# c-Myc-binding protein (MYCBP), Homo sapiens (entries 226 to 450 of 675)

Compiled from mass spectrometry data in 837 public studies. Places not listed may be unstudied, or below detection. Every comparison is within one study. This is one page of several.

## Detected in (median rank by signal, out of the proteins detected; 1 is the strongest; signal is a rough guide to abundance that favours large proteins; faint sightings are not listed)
N/TERT keratinocytes  rank 1700 of 4700 (1 study)
cultured cancer cells  rank 2300 of 8300 (1 study)
A549 cells (Homo sapiens with Severe acute respiratory syndrome coronavirus 2)  rank 1700 of 4500 (3 studies, 1700 to 2600)
peripheral blood leukocytes  rank 1600 of 4100 (1 study)
THP-1 macrophages (Homo sapiens with Vaccinia virus)  rank 2100 of 7200 (1 study)
U2OS cells  rank 2000 of 6400 (13 studies, middle half 1500 to 2600)
CD8+ T cells  rank 1300 of 2600 (1 study)
pancreatic islets  rank 1800 of 5200 (2 studies, 1200 to 2500)
UM-UC-3 cells  rank 1800 of 5200 (1 study)
NB4 cells  rank 1800 of 4900 (2 studies, 1700 to 1800)
meibomian gland carcinoma cells  rank 1600 of 3800 (1 study)
A549 cells  rank 2000 of 6200 (19 studies, middle half 1700 to 2500)
U937 cells  rank 1900 of 5400 (6 studies, 1000 to 2900)
ocular surface  rank 1000 of 1600 (1 study)
QH cells  rank 1500 of 3500 (1 study)
BT-549 cells  rank 2200 of 7000 (3 studies, 2000 to 4000)
lung airway cells  rank 990 of 1500 (1 study)
U-87 MG cells  rank 2300 of 7900 (2 studies, 1600 to 3000)
U251 cells  rank 1900 of 5400 (3 studies, 1800 to 2100)
dental pulp stem cells  rank 1700 of 4400 (1 study)
prostate  rank 1800 of 4700 (2 studies, 1400 to 2100)
H1299 cells  rank 2200 of 7300 (3 studies, 1700 to 4100)
Ewing sarcoma xenograft tumors (Homo sapiens with Mus musculus)  rank 1900 of 5600 (1 study)
blood outgrowth endothelial cells  rank 2400 of 8300 (1 study)
EA.hy926 cells  rank 2300 of 7900 (2 studies, 2200 to 2400)
MM6 cells  rank 2000 of 5900 (1 study)
endothelial colony forming cells  rank 2400 of 8300 (1 study)
conventional CD4+ T cells  rank 1400 of 3000 (1 study)
NT2-D1 cells  rank 1800 of 4800 (1 study)
bronchial epithelial cells  rank 1800 of 4600 (2 studies, 1700 to 1800)
DLD-1 cells  rank 1700 of 4200 (6 studies, 620 to 2200)
Caki-1 cells  rank 1400 of 2800 (2 studies, 1200 to 1600)
Caco-2 cells (Homo sapiens with Severe acute respiratory syndrome coronavirus 2)  rank 1800 of 4900 (3 studies, 1300 to 2900)
blood platelets  rank 1200 of 1900 (3 studies, 1000 to 1200)
keratinocytes  rank 1700 of 4200 (5 studies, 1400 to 2500)
HMEC-1 cells  rank 1500 of 3300 (1 study)
A431/CCKBR cells  rank 1600 of 3500 (1 study)
memory T cells  rank 2000 of 5500 (1 study)
esophagus  rank 2000 of 5900 (2 studies, 1900 to 2200)
MOLT-16 cells  rank 1500 of 3400 (1 study)
ALL-SIL cells  rank 1500 of 3300 (1 study)
T47D cells  rank 1800 of 4700 (6 studies, 380 to 2800)
regulatory T cells  rank 1500 of 3100 (1 study)
microglia  rank 2300 of 7200 (1 study)
MelJuSo cells  rank 1900 of 5000 (2 studies)
HD-MB03 cells  rank 1800 of 4300 (2 studies, 1500 to 2100)
adrenal gland  rank 2000 of 5600 (2 studies, 1800 to 2200)
skin fibroblasts  rank 1800 of 4500 (4 studies, 1500 to 2200)
HSB-2 cells  rank 1600 of 3300 (1 study)
jejunal enteroids  rank 2200 of 6700 (1 study)
HMC3 cells  rank 2500 of 8100 (2 studies, 2100 to 2800)
SF188 cells  rank 1400 of 2800 (1 study)
HCT116 cells  rank 2000 of 5400 (28 studies, middle half 1700 to 2600)
skin-derived mast cells  rank 1800 of 4100 (1 study)
LOUCY cells  rank 1700 of 3600 (1 study)
WM-266-4 cells  rank 1400 of 2500 (1 study)
colorectal adenoma  rank 2200 of 6300 (2 studies, 1900 to 2500)
2102Ep cells  rank 1600 of 3200 (1 study)
CCRF-CEM cells  rank 1700 of 3600 (1 study)
colon mucosa  rank 1800 of 4200 (3 studies, 1700 to 2400)
urothelial cells (Homo sapiens with BK polyomavirus)  rank 2400 of 7500 (1 study)
MDA-MB-231 cells  rank 1900 of 4500 (27 studies, middle half 1400 to 2400)
MKL-1 cells (Homo sapiens with Merkel cell polyomavirus)  rank 1800 of 3900 (1 study)
HepG2 cells  rank 2300 of 6700 (15 studies, middle half 1900 to 2900)
EGI-1 cells  rank 2100 of 5800 (1 study)
SK-N-SH cells (Homo sapiens with Japanese encephalitis virus)  rank 1600 of 3200 (1 study)
transplanted colon organoids  rank 1900 of 4700 (1 study)
hTERT RPE-1 cells  rank 2400 of 7100 (3 studies, 1300 to 2600)
bone marrow plasma cells  rank 2000 of 4900 (2 studies, 1600 to 2400)
NCI-H292 cells  rank 1300 of 2000 (1 study)
HEK293A cells  rank 1900 of 4400 (1 study)
iPSC-derived cardiac cells  rank 2400 of 6800 (1 study)
SK-N-SH cells (Homo sapiens with West Nile virus)  rank 1600 of 3200 (1 study)
PSN1 cells  rank 2700 of 8900 (1 study)
HPNE cells  rank 2000 of 4900 (1 study)
C1R cells  rank 1400 of 2200 (1 study)
Panc 10.05 cells  rank 2100 of 5500 (1 study)
BJ-5ta cells  rank 2300 of 6400 (1 study)
PANC-1 and stellate cell co-culture  rank 1300 of 2200 (1 study)
chronic lymphocytic leukemia cells  rank 1800 of 4000 (2 studies, 1600 to 2000)
urothelial cells  rank 2500 of 7500 (1 study)
CD34+ bone marrow cells  rank 1800 of 4100 (1 study)
OVCAR-8 cells  rank 2300 of 6300 (2 studies, 2100 to 2500)
synovial fibroblasts  rank 1800 of 4100 (2 studies, 720 to 3000)
lung  rank 2200 of 5800 (3 studies, 1600 to 4300)
peripheral blood AML blasts  rank 2200 of 5500 (1 study)
DAOY cells  rank 2200 of 5900 (2 studies, 1400 to 3100)
A1847 cells  rank 1900 of 4400 (1 study)
monocytes  rank 1700 of 3400 (2 studies, 1300 to 2100)
MCF10A cells  rank 1700 of 3400 (9 studies, middle half 1700 to 1900)
HPDE cells  rank 1500 of 2500 (1 study)
dermal lymphatic endothelial cells  rank 2000 of 4600 (1 study)
H4 cells  rank 2100 of 5100 (1 study)
head and neck squamous cell carcinoma tumor  rank 2800 of 9200 (1 study)
vertebra  rank 2200 of 5700 (1 study)
LGG275 astrocytoma cells  rank 2200 of 5300 (1 study)
HFF-1 cells  rank 2500 of 7200 (2 studies, 2200 to 2800)
SW1990 cells  rank 2500 of 7000 (1 study)
COR-L24 cells  rank 2700 of 8500 (1 study)
293T cells  rank 1700 of 3200 (1 study)
A-498 cells  rank 2600 of 7400 (1 study)
brain microvascular endothelial cells  rank 2100 of 4900 (5 studies, 2000 to 2900)
NCI-H2030 cells  rank 2200 of 5600 (2 studies, 2000 to 2500)
enteroids  rank 2400 of 6300 (1 study)
CD3+ T cells  rank 1700 of 3100 (1 study)
organotypic epidermis  rank 2500 of 6700 (1 study)
PEER cells  rank 1800 of 3400 (1 study)
Hs 766T cells  rank 1600 of 2700 (1 study)
AML blasts  rank 2100 of 5000 (1 study)
P12-ICHIKAWA cells  rank 1700 of 3300 (1 study)
Hep3B2.1-7 cells  rank 2500 of 6600 (1 study)
tumor pericytes  rank 2300 of 5600 (1 study)
mammary xenograft tumor (Homo sapiens with Mus musculus)  rank 2700 of 8100 (1 study)
Merkel cell carcinoma xenograft tumor (Homo sapiens with Mus musculus)  rank 3100 of 11000 (1 study)
HPB-ALL cells  rank 1700 of 3200 (1 study)
renal proximal tubular epithelial cells (Homo sapiens with BK polyomavirus)  rank 2600 of 7500 (1 study)
SK-N-SH cells  rank 1700 of 3300 (1 study)
renal proximal tubular epithelial cells  rank 2600 of 7500 (1 study)
LS180 cells  rank 3200 of 11000 (1 study)
A549-hACE2 cells  rank 2500 of 6700 (1 study)
22Rv1 cells  rank 2200 of 5200 (5 studies, 640 to 2600)
SCC-25 cells  rank 1700 of 3300 (1 study)
MDA-MB-468 cells  rank 2300 of 5600 (3 studies, 1900 to 2400)
HPAF-II cells  rank 1600 of 2700 (3 studies, 630 to 1900)
colon  rank 2000 of 4400 (4 studies, 1900 to 2300)
KGN cells  rank 2000 of 4100 (3 studies, 1500 to 2500)
HBEC3-KT cells  rank 2100 of 4600 (1 study)
melanoma  rank 2600 of 7300 (3 studies, 2300 to 4700)
IMR-90 cells  rank 2800 of 8500 (1 study)
CFPAC-1 cells  rank 1500 of 2300 (1 study)
SW1463 cells  rank 2900 of 8600 (1 study)
KYSE-270 cells  rank 2800 of 8300 (1 study)
pancreatic cancer cells  rank 2500 of 6300 (1 study)
monocyte-derived dendritic cells  rank 1400 of 2100 (1 study)
OV231 cells  rank 2600 of 7200 (1 study)
urothelial tumor cells  rank 1900 of 3700 (1 study)
A549-hACE2 cells (Homo sapiens with Severe acute respiratory syndrome coronavirus 2)  rank 2500 of 6700 (1 study)
dermal fibroblasts  rank 2400 of 5800 (5 studies, 1700 to 2800)
tumor interstitial fluid  rank 1500 of 2200 (1 study)
mesangial cells  rank 2600 of 6800 (1 study)
NCI-H660 cells  rank 3000 of 9500 (1 study)
CuFi-5 cells  rank 1900 of 3700 (1 study)
SKOV3-IP1 cells  rank 2500 of 6300 (1 study)
podocytes  rank 1500 of 2400 (1 study)
vertebra bone marrow  rank 2300 of 5400 (1 study)
blood neutrophils  rank 2000 of 4100 (5 studies, 1300 to 2200)
OKF6/TERT1 cells  rank 2000 of 4100 (1 study)
iPSC-derived myoblasts  rank 2400 of 5700 (1 study)
JeKo-1 cells  rank 2300 of 5500 (1 study)
cardiac organoids  rank 2300 of 5200 (2 studies, 2200 to 2400)
cancer cell lines  rank 2600 of 6900 (2 studies, 2400 to 2900)
iPS cells  rank 2000 of 3800 (4 studies, 1500 to 2300)
urinary bladder  rank 2200 of 4600 (1 study)
HPAC cells  rank 2100 of 4300 (2 studies, 1600 to 2600)
PEO1 cells  rank 2500 of 6300 (1 study)
trophoblast stem cells  rank 2300 of 5200 (2 studies, 1800 to 2800)
pancreatic duct-like organoids  rank 2300 of 5200 (2 studies, 2000 to 2600)
OMM2.5 cells  rank 1900 of 3400 (1 study)
amnion  rank 1500 of 2100 (1 study)
adipose tissue mast cells  rank 1800 of 3000 (1 study)
urothelial tumoroids  rank 2000 of 3800 (1 study)
PL45 cells  rank 1600 of 2500 (1 study)
low-grade serous ovarian carcinoma cell lines  rank 2400 of 5500 (1 study)
KARPAS-45 cells  rank 1900 of 3400 (1 study)
AsPC-1 cells  rank 2400 of 5300 (2 studies, 2000 to 2700)
alveolar type 2 epithelial cells  rank 1600 of 2600 (1 study)
mesenchymal stem cells  rank 2600 of 6300 (3 studies, 2000 to 3400)
SUP-T1 cells  rank 1800 of 3100 (1 study)
ECRF24 cells  rank 1900 of 3300 (1 study)
MEL202 R625G-DEG cells  rank 2900 of 7900 (1 study)
DKFZ-BT66 cells  rank 2500 of 5700 (1 study)
H441 cells  rank 2900 of 7700 (2 studies, 1100 to 4600)
WM239A cells  rank 2800 of 7200 (1 study)
A549 cells (Homo sapiens with Influenza A virus)  rank 2700 of 7100 (4 studies, 2000 to 4200)
embryonic stem cells  rank 2700 of 7100 (6 studies, 1900 to 4600)
RPTEC/TERT1 cells  rank 1900 of 3300 (2 studies, 1500 to 2300)
pelvis bone marrow  rank 2400 of 5500 (1 study)
iPSC-derived microglia  rank 2600 of 6500 (1 study)
MIA PaCa-2 cells  rank 2500 of 5600 (8 studies, middle half 2100 to 3500)
paraganglioma  rank 1900 of 3500 (1 study)
ACHN cells  rank 1900 of 3400 (1 study)
BxPC-3 cells  rank 1900 of 3300 (3 studies, 1300 to 1900)
JJN-3 cells  rank 3000 of 8400 (1 study)
brainstem organoids  rank 1800 of 3000 (1 study)
H460 cells  rank 2300 of 4800 (2 studies, 770 to 3800)
anus  rank 1700 of 2600 (1 study)
SUIT-2 cells  rank 1700 of 2500 (1 study)
CD4+CCR6+ T cells  rank 2300 of 5000 (1 study)
TT cells  rank 3000 of 8100 (1 study)
ML-2 cells  rank 2600 of 5800 (1 study)
TEX cells  rank 2800 of 6800 (1 study)
granulosa cells  rank 2400 of 5200 (2 studies, 1700 to 3100)
naive T cells  rank 2500 of 5400 (1 study)
DKFZ-BT40 cells  rank 2500 of 5600 (1 study)
skull bone marrow  rank 2200 of 4300 (1 study)
skin  rank 2500 of 5300 (2 studies, 1800 to 3100)
Burkitt lymphoma tumor  rank 2400 of 4900 (1 study)
liver sinusoidal endothelial cells  rank 2800 of 6800 (1 study)
ileum  rank 2000 of 3500 (1 study)
SK-N-BE(2) cells  rank 2800 of 6600 (2 studies, 1900 to 3700)
RH36 cells  rank 2200 of 4300 (1 study)
bone marrow mesenchymal stromal cells  rank 2600 of 5800 (1 study)
thymus  rank 1900 of 3100 (1 study)
astrocytes  rank 2000 of 3200 (2 studies, 1600 to 2300)
iPSC-derived podocytes  rank 2000 of 3400 (1 study)
SH-SY5Y cells  rank 3000 of 7500 (11 studies, middle half 2100 to 4000)
LNCaP cells  rank 2800 of 6300 (3 studies, 1200 to 3100)
fibroblasts  rank 2900 of 6800 (5 studies, 1900 to 4800)
PeTa cells  rank 2100 of 3700 (1 study)
skin mast cells  rank 1900 of 2900 (1 study)
exocrine pancreas parenchyma  rank 2700 of 5900 (1 study)
KM12 cells  rank 2900 of 6700 (1 study)
breast tumor  rank 2200 of 3900 (2 studies, 1800 to 2600)
MOLT-4 cells  rank 2600 of 5600 (2 studies, 2400 to 2900)
Caco-2 cells  rank 2300 of 4300 (2 studies, 2100 to 2500)
lentoid bodies  rank 3300 of 8700 (1 study)
naive pluripotent stem cells  rank 2300 of 4300 (1 study)
KMS-34 cells  rank 2400 of 4700 (1 study)
acute myeloid leukemia cells  rank 2300 of 4300 (1 study)
H1792 cells  rank 1900 of 2900 (1 study)
pelvis  rank 2700 of 5400 (1 study)
OCI cells  rank 1900 of 2900 (1 study)
RCC4 cells  rank 2900 of 6300 (1 study)
SW620 cells  rank 2700 of 5700 (2 studies, 1300 to 4100)
iPSC-derived dopaminergic neurons  rank 3400 of 8800 (1 study)